# Bos taurus T-complex protein 1 subunit zeta (CCT6A)

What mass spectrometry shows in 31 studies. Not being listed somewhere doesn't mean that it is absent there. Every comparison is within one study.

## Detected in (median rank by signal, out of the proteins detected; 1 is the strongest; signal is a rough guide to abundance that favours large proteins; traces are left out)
  MDBK cells | no. 61 of 3100 (1 study)
  MDBK cells (Bos taurus with Caprine alphaherpesvirus 1) | no. 62 of 3100 (1 study)
  granulosa cells | no. 140 of 4100 (1 study)
  arcuate nucleus | no. 200 of 4300 (1 study)
  8-12 cell embryo | no. 150 of 1600 (1 study)
  blastocyst | no. 200 of 2200 (2 studies, 190 to 220)
  rumen epithelium | no. 240 of 3000 (1 study)
  anterior pituitary | no. 290 of 3800 (1 study)
  testis | no. 330 of 4400 (1 study)
  embryo | no. 220 of 1700 (1 study)
  4-6 cell embryo | no. 240 of 1600 (1 study)
  kidney | no. 470 of 5200 (1 study)
  endometrial epithelial cells | no. 300 of 1700 (1 study)
  cerebral cortex | no. 280 of 1200 (1 study)
  sperm | no. 330 of 1700 (3 studies, 290 to 1000)
  oocytes | no. 250 of 700 (2 studies, 240 to 270)
  corpus luteum | no. 460 of 1700 (1 study)
  submandibular gland | no. 680 of 3100 (1 study)
  myoblasts | no. 920 of 4800 (1 study)
  cumulus cells | no. 620 of 2100 (1 study)
  milk somatic cells | no. 520 of 1500 (1 study)
  peripheral blood lymphocytes | no. 670 of 1900 (1 study)
  skeletal muscle | no. 500 of 940 (1 study)
  vitreous humor | no. 790 of 1200 (1 study)

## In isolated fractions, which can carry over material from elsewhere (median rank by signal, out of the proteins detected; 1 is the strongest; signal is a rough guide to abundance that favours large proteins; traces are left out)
  BL20 cells, extracellular vesicles (Bos taurus with Theileria annulata) | no. 77 of 810 (1 study)
  lens cortex, insoluble fraction | no. 120 of 1200 (1 study)
  seminal plasma, extracellular vesicles | no. 190 of 1800 (1 study)
  rod outer segments, membranes | no. 360 of 2900 (1 study)
  liver, membranes | no. 290 of 1000 (1 study)
  uterine fluid, extracellular vesicles | no. 460 of 2100 (1 study)

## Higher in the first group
  heat inactivation after EV depletion vs heat inactivation before EV depletion [small extracellular vesicles isolated by ultracentrifugation from foetal bovine serum]: 2.1x (n=3)

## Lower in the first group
  conventional differentiation medium vs undifferentiated myoblasts in myoblast medium [primary bovine myoblast lines derived from skeletal muscle and expanded in culture]: 1.5x (n=2)